# Mus musculus Vesicle-associated membrane protein 7 (Vamp7)

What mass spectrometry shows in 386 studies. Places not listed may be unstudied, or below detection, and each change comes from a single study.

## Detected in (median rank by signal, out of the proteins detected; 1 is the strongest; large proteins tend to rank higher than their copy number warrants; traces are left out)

* mini-oocytes | #380 of 6000 (1 study)
* germinal vesicle oocytes | #320 of 3800 (2 studies, 230 to 420)
* metaphase II oocytes | #220 of 1600 (1 study)
* late 2-cell embryo | #430 of 5200 (2 studies, 430 to 440)
* oocytes | #380 of 3600 (5 studies, 210 to 1500)
* late 1-cell embryo | #470 of 5200 (2 studies, 450 to 490)
* full-grown oocytes | #370 of 3200 (2 studies, 310 to 430)
* MII oocytes | #480 of 5200 (3 studies, 440 to 540)
* 2-cell embryo | #320 of 1800 (2 studies, 230 to 420)
* 1-cell embryo | #350 of 2000 (2 studies, 220 to 480)
* oocytes and preimplantation embryos | #440 of 2600 (1 study)
* 4-cell embryo | #420 of 1700 (4 studies, 230 to 500)
* 8-cell embryo | #450 of 1900 (4 studies, 250 to 510)
* hepatoma cells | #1000 of 8600 (1 study)
* morula | #600 of 2400 (4 studies, 410 to 1100)
* blastocyst | #940 of 4200 (3 studies, 680 to 1700)
* splenic red pulp macrophages | #1200 of 6400 (1 study)
* cultured microglia | #1500 of 7000 (1 study)
* alveolar macrophages | #1100 of 4000 (1 study)
* peritoneal macrophages | #1500 of 6800 (1 study)
* fibroblasts | #1700 of 7900 (1 study)
* B16 cells | #1500 of 5600 (1 study)
* Hoxb8 progenitor cells | #1400 of 4800 (1 study)
* hematopoietic progenitor cells | #1700 of 6600 (1 study)
* cortex | #1700 of 6700 (1 study)
* pancreatic islets | #1600 of 5700 (6 studies, 1100 to 3100)
* embryo | #1600 of 5400 (2 studies, 500 to 2800)
* peritoneal mast cells | #1600 of 4700 (1 study)
* MIN6 cells | #1700 of 5600 (2 studies, 1300 to 2100)
* bone marrow-derived macrophages | #1800 of 6200 (8 studies, middle half 1700 to 2300)
* liver-recruited macrophages | #1600 of 4600 (1 study)
* cancer-associated fibroblasts | #1700 of 5500 (1 study)
* Neuro-2a cells | #2000 of 7200 (2 studies, 1600 to 2400)
* N9 microglia | #1900 of 6300 (1 study)
* Hoxb8-derived macrophages | #1800 of 5100 (2 studies, 1700 to 1800)
* tenocytes | #1900 of 6200 (1 study)
* iKras PDAC cells | #1800 of 5100 (1 study)
* J774A.1 cells | #1900 of 5900 (1 study)
* pulmonary artery smooth muscle cells | #1200 of 2200 (1 study)
* lung fibroblasts | #2100 of 7100 (1 study)
* KP-1 cells | #1500 of 3600 (1 study)
* AML12 cells | #1600 of 4100 (3 studies, 1600 to 2000)
* spinal cord macrophages | #2400 of 8400 (1 study)
* dorsal root ganglion | #2300 of 7900 (3 studies, 900 to 3600)
* NSC-34 cells | #2100 of 6300 (1 study)
* MH22a cells | #2100 of 6300 (1 study)
* mIMCD3 cells | #2000 of 5400 (1 study)
* KPK cells | #1600 of 3700 (1 study)
* nucleus pulposus | #1800 of 4300 (1 study)
* LLC cells | #2000 of 5500 (1 study)
* cortical astrocytes | #2300 of 6500 (1 study)
* Hepa 1-6 cells | #2200 of 6100 (2 studies, 2000 to 2400)
* peritoneal exudate cells | #1900 of 4700 (1 study)
* C2C12 cells | #2200 of 6100 (2 studies, 1100 to 3300)
* thalamus | #2700 of 8800 (1 study)
* Hoxb8-derived neutrophils | #1800 of 3900 (1 study)
* preosteoclasts | #2200 of 5600 (1 study)
* GT1-7 cells | #1800 of 3700 (1 study)
* blood progenitor cells | #2700 of 8300 (1 study)
* naive CD4+ T cells | #2000 of 4500 (1 study)
* marginal zone B cells | #2100 of 4900 (1 study)
* splenic marginal zone B cells | #2100 of 4900 (1 study)
* striatum | #2400 of 6500 (5 studies, 1800 to 2900)
* prefrontal cortex | #2400 of 6200 (3 studies, 2300 to 3300)
* Y1 cells | #1800 of 3400 (1 study)
* 3T3-L1 adipocytes | #1700 of 3000 (1 study)
* podocytes | #2600 of 7400 (1 study)
* mast cells | #2500 of 6600 (1 study)
* hypothalamus | #2500 of 6300 (5 studies, 2200 to 2800)
* IMG microglial cells | #2700 of 7700 (2 studies, 2500 to 3000)
* B16-F10 cells | #2700 of 7400 (1 study)
* BV-2 cells | #2700 of 7100 (2 studies, 1700 to 3600)
* quadriceps muscle | #2200 of 4700 (2 studies, 1600 to 2800)
* skin fibroblasts | #2300 of 5400 (1 study)
* T-cell blasts | #2000 of 4100 (1 study)
* NIH-3T3 cells | #2600 of 6800 (3 studies, 1700 to 2700)
* gastric epithelial cells | #2100 of 4400 (1 study)
* lymph node fibroblastic reticular cells | #1700 of 2800 (1 study)
* spinal cord neural stem cells | #2400 of 5400 (1 study)
* lung neutrophils | #2100 of 4000 (2 studies, 1600 to 2500)
* pancreas | #2900 of 7400 (2 studies, 2300 to 3400)
* dentate gyrus | #2300 of 4700 (1 study)
* MEF cells | #2400 of 5100 (1 study)
* colon epithelium (Mus musculus with Citrobacter rodentium) | #2600 of 6300 (1 study)
* embryonic fibroblasts | #2700 of 6400 (20 studies, middle half 2100 to 3000)
* skeletal muscle | #2900 of 7500 (2 studies, 1500 to 4400)
* ovary | #2800 of 6900 (2 studies, 2500 to 3100)
* spinal cord stem cell cultures | #2400 of 4900 (1 study)
* natural killer cells | #2300 of 4600 (2 studies, 1700 to 2900)
* reticulocytes | #1700 of 2500 (1 study)
* primary neurons | #3300 of 9200 (1 study)
* macrophages | #2500 of 5500 (2 studies, 2400 to 2700)
* hippocampus | #2500 of 5300 (23 studies, middle half 2200 to 2900)
* thoracic aorta | #3100 of 7900 (1 study)
* bone marrow | #3000 of 7600 (2 studies, 2800 to 3200)
* pancreatic cancer cells | #3000 of 7100 (1 study)
* Pfa1 cells | #2300 of 4100 (1 study)
* cortical thymic epithelial cells | #1900 of 2900 (1 study)
* hippocampal neurons | #3100 of 7300 (2 studies, 2200 to 3900)
* spleen | #3300 of 8100 (7 studies, 2500 to 4500)
* immortalized bone marrow-derived macrophages | #2600 of 5400 (2 studies, 2600 to 2700)
* pancreatic cancer organoids | #2600 of 5100 (1 study)
* activated B cells | #3200 of 7800 (2 studies)
* femur | #2900 of 6200 (1 study)
* brain | #2800 of 6000 (25 studies, middle half 2500 to 3300)
* kidney glomerulus | #3400 of 8800 (1 study)
* RAW264.7 cells | #2700 of 5300 (3 studies)
* spleen B cells | #2800 of 5900 (2 studies, 2800 to 2900)
* Ba/F3 cells | #2700 of 5300 (2 studies, 2600 to 2800)
* hepatocytes | #3000 of 6600 (3 studies, 2000 to 3000)
* brain endothelial cells | #2700 of 5200 (2 studies, 2100 to 3200)
* bone marrow neutrophils | #2400 of 4000 (3 studies, 2200 to 2400)
* spermatogonia | #2600 of 4600 (1 study)
* paw skin | #3100 of 6900 (2 studies, 3000 to 3300)
* microglia | #3000 of 6100 (8 studies, middle half 2100 to 3300)
* C2C12 myotubes | #2800 of 5300 (2 studies, 1900 to 3600)
* forebrain excitatory neurons | #2600 of 4700 (1 study)
* thymus | #3400 of 7900 (2 studies, 3200 to 3600)
* reprogrammed hepatocytes | #2400 of 3800 (1 study)
* leukemia stem cells | #3000 of 6100 (2 studies, 2500 to 3500)
* inhibitory forebrain neurons | #2400 of 3800 (1 study)
* small cell lung cancer cells | #2900 of 5700 (1 study)
* kidney tubules | #3000 of 6100 (2 studies, 2600 to 3400)
* cardiac outflow tract | #3100 of 6200 (1 study)
* calvarial osteoblasts | #2700 of 4800 (1 study)
* lung tumor | #2900 of 5500 (1 study)
* cortical neurons | #2900 of 5500 (7 studies, 2200 to 3300)
* posterior presomitic mesoderm | #3400 of 7400 (1 study)
* liver | #3000 of 5700 (43 studies, middle half 2600 to 3400)
* hippocampal CA pyramidal cell layer | #2400 of 3800 (1 study)
* lung | #3200 of 6600 (11 studies, middle half 2600 to 3500)
* forebrain | #3500 of 7600 (1 study)
* cardiomyocytes | #3000 of 5800 (2 studies, 3000 to 3100)
* intestinal organoids | #2900 of 5300 (2 studies, 2800 to 3100)
* CLU177 cells | #2600 of 4100 (1 study)
* MutuDC cells | #3200 of 6400 (1 study)
* blood myeloid cells | #3100 of 6000 (1 study)
* alveolar type 2 cells | #2500 of 3700 (1 study)
* cerebral cortex | #3300 of 6600 (7 studies, 2700 to 4000)
* colon | #3900 of 8800 (3 studies, 3600 to 4300)
* cultured hippocampal neurons | #2700 of 4400 (1 study)
* anterior presomitic mesoderm | #3600 of 7500 (1 study)
* calvaria | #2800 of 4600 (1 study)
* primary myoblasts | #2600 of 4100 (1 study)
* cytotoxic T cells | #3200 of 6000 (3 studies, 3100 to 3700)
* stomach | #3600 of 7700 (3 studies, 3100 to 3700)
* embryonic stem cells | #3200 of 6000 (10 studies, middle half 2800 to 3500)
* immortalized macrophages | #2900 of 4900 (1 study)
* pelvis | #3300 of 6100 (1 study)
* somites | #3600 of 7500 (1 study)
* kidney | #3400 of 6600 (13 studies, middle half 3300 to 4000)
* gonadal white adipocytes | #3700 of 7600 (1 study)
* forearm bone | #3400 of 6400 (1 study)
* cortical neurons (Mus musculus with West Nile virus) | #3000 of 4800 (1 study)
* pericytes | #3000 of 5000 (1 study)
* circle of Willis | #2700 of 4000 (1 study)
* neuroblastoma tumor | #3900 of 8200 (2 studies, 3600 to 4200)
* small intestine epithelium | #3000 of 4900 (1 study)
* intestinal epithelial cells | #3700 of 7300 (1 study)
* CD8+ T cells | #3600 of 6900 (8 studies, middle half 3100 to 4300)
* lung adenocarcinoma cells | #3200 of 5500 (1 study)
* Th2 cells | #3700 of 7200 (1 study)
* glomeruli | #4300 of 9700 (1 study)
* sciatic nerve | #3700 of 7000 (3 studies, 3000 to 4000)
* CD4+ T cells | #3800 of 7200 (4 studies, 3400 to 4300)
* liver endothelial cells | #2800 of 4100 (1 study)
* ileum | #3500 of 6100 (1 study)
* visceral adipose tissue | #4200 of 8700 (1 study)
* Paneth cells | #3100 of 4600 (1 study)
* cerebellum | #3700 of 6600 (5 studies, 1900 to 4300)
* head | #3500 of 5800 (1 study)
* liver sinusoidal endothelial cells | #3700 of 6500 (1 study)
* Paneth cells (Mus musculus with Salmonella enterica) | #3200 of 4600 (1 study)
* subcutaneous adipose tissue | #4400 of 8700 (1 study)
* glomerulus | #3700 of 6200 (2 studies, 2800 to 4600)
* epididymal white adipose tissue | #3600 of 5900 (2 studies, 2700 to 4400)
* retina | #4000 of 7300 (3 studies, 3800 to 4100)
* bEnd.3 cells | #3500 of 5300 (2 studies, 3300 to 3700)
* heart | #4000 of 6800 (2 studies, 3700 to 4300)
* large intestine | #4100 of 7300 (1 study)
* distal colon | #3800 of 6000 (1 study)
* diaphragm | #3800 of 6100 (1 study)
* AML cells | #3700 of 5600 (1 study)
* proximal colon | #3800 of 5900 (1 study)
* colon epithelial cells | #4200 of 7300 (2 studies, 4100 to 4400)
* neural retina | #3600 of 5300 (1 study)
* nucleus accumbens | #3700 of 5400 (1 study)
* jejunum | #4400 of 7600 (2 studies, 3600 to 5300)
* gastruloids | #3800 of 5500 (1 study)
* embryo head | #4400 of 7400 (1 study)
* subcutaneous white adipose tissue | #4000 of 6100 (3 studies, 3900 to 4500)
* T cells | #4000 of 6100 (3 studies, 2800 to 4300)
* B cells | #4300 of 6800 (2 studies, 4100 to 4400)
* brown adipose tissue | #4700 of 7900 (1 study)
* muscle stem cells | #4400 of 6900 (1 study)
* spermatocytes | #4400 of 7000 (1 study)
* gonadal adipose tissue | #4300 of 6400 (1 study)
* testis | #4900 of 8400 (3 studies, 3800 to 5600)
* lymph node T cells | #4600 of 7000 (1 study)
* intestine | #4900 of 7800 (2 studies, 4600 to 5300)
* ML-1 cells | #4900 of 7000 (1 study)

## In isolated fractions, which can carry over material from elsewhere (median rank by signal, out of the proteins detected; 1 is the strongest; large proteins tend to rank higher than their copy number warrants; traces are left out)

* B16-F1R2 cells, extracellular vesicles | #110 of 1500 (1 study)
* B16-F1 cells, extracellular vesicles | #140 of 1500 (1 study)
* B16-F10 cells, extracellular vesicles | #180 of 1400 (2 studies, 170 to 190)
* RAW264.7 cells, phagosomes | #330 of 2800 (1 study)
* bone marrow-derived macrophages, phagosomes | #340 of 2100 (1 study)
* bone marrow, membranes | #1200 of 8500 (1 study)
* hepatic stellate cells, membranes | #1000 of 3900 (1 study)
* brain endothelial cells, extracellular vesicles | #1200 of 4900 (1 study)
* striatum, synaptosomes | #1600 of 7800 (1 study)
* small intestinal epithelial cells, membranes | #1600 of 6400 (1 study)

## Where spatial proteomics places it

* lysosome | E14TG2a cells

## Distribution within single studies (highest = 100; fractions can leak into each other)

* metaphase II oocytes 100, germinal vesicle oocytes 99, 1-cell embryo 99, 2-cell embryo 95, down to blastocyst 30
* 4-cell embryo 100, late 2-cell embryo 86, MII oocytes 83, 8-cell embryo 80, down to blastocyst 41
* cultured microglia 100, BV-2 cells 70, microglia 21
* brain 100, liver 60, kidney 54
* brain 100, lung 83, stomach 62, bone marrow 55, down to heart 19
* dorsal root ganglion 100, dorsal spinal cord 72, paw skin 57, sciatic nerve 45
* fractions of 4T1 cells: small extracellular vesicles 100, motile vesicles 61, blebbisomes 38, large extracellular vesicles 24, down to 2800 g pellet 20

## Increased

* membrane fraction of bone marrow cells from INR leukemic mice co-cultured with bone marrow endothelial cells | Compound 27 Elovl1 inhibitor (7 days) vs vehicle | 1.7× (n=3)
* CD8 T cells sorted from lymph nodes of P14 TCR-transgenic mice after in vitro peptide stimulation | PD184352 (2 uM) vs no inhibitor, both GP33-stimulated for 24 h | 1.6× (n=3)
* EpCAM+ colonic epithelial cells sorted from distal colon of C57BL/6 mice | wild-type C. rodentium-attached cells (6 dpi) vs uninfected | 1.6× (n=3)
* EpCAM+ colonic epithelial cells sorted from distal colon of C57BL/6 mice | CRM12 C. rodentium-attached cells (6 dpi) vs uninfected | 1.8× (n=3)
* mouse embryonic stem cells (E14TG2a) differentiated towards epiblast-like cells | 48 h of epiblast-like cell induction vs untreated | 1.7× (n=4)
* mouse embryonic stem cells (E14TG2a) differentiated towards epiblast-like cells | 72 h of epiblast-like cell induction vs untreated | 2.6× (n=4)
* mouse embryonic stem cell-derived gastruloids | 48 h vs 0 h | 1.6× (n=3)
* mouse embryonic stem cell-derived gastruloids | 72 h vs 0 h | 1.6× (n=3)
* mouse embryonic stem cell-derived gastruloids | 96 h vs 0 h | 1.7× (n=3)
* mouse embryonic stem cell-derived gastruloids | 120 h vs 0 h | 1.7× (n=3)
* livers of adult female mice after 24 h fasting | hepatocyte Tsc1 knockout with RagA GTP vs wild type | 1.5× (n=4)
* peptidisc membrane protein library from liver of mice | high-fat diet with ethanol in drinking water vs untreated | quantified only in Liver HFD+ethanol (n=3)
* cytoplasmic fraction of livers from 3-month-old C57BL/6 mice | hepatocyte-specific Atg7 knockout vs control | 3.3×
* quiescent primary lung fibroblasts from mice, grown to confluence in culture | 450 mOsm/l medium vs 350 mOsm/l control, both at 37 °C | 1.5× (n=2)
* cultured primary mouse mast cells | IgE and IL-4 vs untreated | 1.6× (n=4)
* cultured primary mouse mast cells | IL-4 and IL-33 vs untreated | 1.6× (n=4)
* cultured primary mouse mast cells | IgE, IL-4 and IL-33 vs untreated | 1.6× (n=4)
* mouse embryonic fibroblast (MEF) cells | osmotic stress (sucrose 450 mosm/L, 24 h) vs control medium, both mock transfected | 1.9× (n=5)
* mouse embryonic fibroblast (MEF) cells | osmotic stress (sucrose 450 mosm/L, 24 h) vs control medium, both Bpgm knockdown | 2× (n=5)
* neural stem cells differentiated in culture from mouse E14 embryonic stem cells | Mettl9 knockout vs wild type | 1.6× (n=3)
* oocytes isolated from mouse ovaries | postnatal day 5 vs day 2 | 1.5× (n=6)
* oocytes isolated from mouse ovaries | postnatal day 10 vs day 5 | 1.6× (n=6)
* pancreatic islets of female mice | beta-cell Vps41 knockout vs floxed control | 1.8× (n=3)
* islets of Langerhans from young adult mice | beta-cell Atg7 knockout vs littermate control | 1.3× (n=3)
* tibialis anterior skeletal muscle of adult mice | p300/CBP double knockout (day 5) vs wild type | 1.3× (n=3)
* murine T cells | hypoxia vs normoxia, wild type | 1.7× (n=4)

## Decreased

* blastocysts from C57BL/6J female x PWK/PhJ male mice, cultured in vitro from 8-cell embryos vs full-grown oocytes of C57BL/6J female mice | blastocyst vs full-grown oocyte | 5× (n=2)
* immortalized mouse embryonic fibroblasts | Clpp knockout plus Lonp1 knockdown vs control | quantified only in control (n=3)
* immortalized mouse embryonic fibroblasts | Lonp1 siRNA knockdown vs non-targeting siRNA, both in Clpp knockout cells | quantified only in CLPP KO (n=3)
* female 1.8 XX mouse embryonic stem cells | XO vs XX wild type | 2× (n=6)
* liver of C57BL/6N-background mice | Apc/Smad4 intestinal cancer cachexia vs wild-type littermates, females | 1.5× (n=2)
* liver of C57BL/6N-background mice | Apc/Smad4 intestinal cancer cachexia vs wild-type littermates, males | 1.6× (n=2)
* liver of mice | high-fat diet vs normal chow diet | 1.6× (n=8)
* oocyte-like cells (mini-oocytes) induced in culture from mouse embryonic stem cells vs fully grown oocytes collected from ovaries of mice | 4F mini-oocytes (day 21) vs in vivo fully grown oocytes | 1.5× (n=3)
* oocyte-like cells (mini-oocytes) induced in culture from mouse embryonic stem cells vs fully grown oocytes collected from ovaries of mice | 8F mini-oocytes (day 21) vs in vivo fully grown oocytes | 1.9× (n=3)

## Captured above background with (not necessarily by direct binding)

* streptavidin pull-downs of V5-FZD4-BioID from mouse bEnd.3 brain endothelial cells vs streptavidin pull-downs of GFP-BioID from mouse bEnd.3 brain endothelial cells | FZD4-BioID pull-down vs GFP-BioID pull-down | 4.6× (n=2)
* anti-HA pull-downs from homozygous VPS35 D620N knock-in mouse embryonic fibroblasts | LysoTag lysosome IP vs mock IP | 5.1× (n=6)
* acyl-biotin exchange pull-downs from immortalized mouse bone marrow-derived macrophages | hydroxylamine-treated vs no-hydroxylamine control, untreated cells | quantified only in untreated HA+ (n=3)
* acyl-biotin exchange pull-downs from immortalized mouse bone marrow-derived macrophages | hydroxylamine-treated vs no-hydroxylamine control, LPS-stimulated cells | quantified only in LPS HA+ (n=3)
* lysosome immunoprecipitates from liver of adult mice | LysoTag (L+) lysosome IP vs control (L-) IP | 64× (n=3)
* anti-HA lysosome immunoprecipitates from mouse Neuro-2a neuroblastoma cells | TMEM192-3xHA anti-HA LysoIP vs untagged background, cells without human APOE | 11× (n=3)
* anti-HA lysosome immunoprecipitates from mouse Neuro-2a neuroblastoma cells | TMEM192-3xHA anti-HA LysoIP vs untagged background, cells expressing human APOE3 | 13× (n=3)
* anti-HA lysosome immunoprecipitates from mouse Neuro-2a neuroblastoma cells | TMEM192-3xHA anti-HA LysoIP vs untagged background, cells expressing human APOE4 | 13× (n=3)
* probe-labelled protein pull-downs from mouse PDA530 Met pancreatic cancer cells overexpressing ZDHHC20 | ZDHHC20 Y181G vs wild-type ZDHHC20, both with C18-Bz palmitate probe | quantified only in Y181G ZDHHC20 (n=4)
* anti-FLAG pull-downs from conditionally immortalized mouse podocytes (hsMPs) expressing 3XFLAG-tagged protein | 3XFLAG-YAP pull-down vs 3XFLAG-Ruby pull-down | quantified only in YAP bait (n=5)

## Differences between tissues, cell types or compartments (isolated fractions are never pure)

* extracellular vesicles from mouse 4T1 breast cancer cells | MoVes vs large EVs | 2.3× higher (n=3)
* FACS-sorted cells from mouse embryonic stem cell-derived gastruloids | RFP-positive vs reporter-negative cells | 1.5× higher (n=3)
* Mus musculus | kidney vs brain | 1.9× lower (n=2)
* Mus musculus | liver vs brain | 1.7× lower (n=2)
* Mus musculus | sorted mast cells vs total peritoneal exudate cells | 1.8× higher (n=6)
* Mus musculus | pDC vs cDC1 | 2× higher (n=4)
* Mus musculus T-cell blasts | TIS vs parental cell lysate | 5.1× higher (n=3)
* Mus musculus T-cell blasts | exosomes vs parental cell lysate | 2× higher (n=3)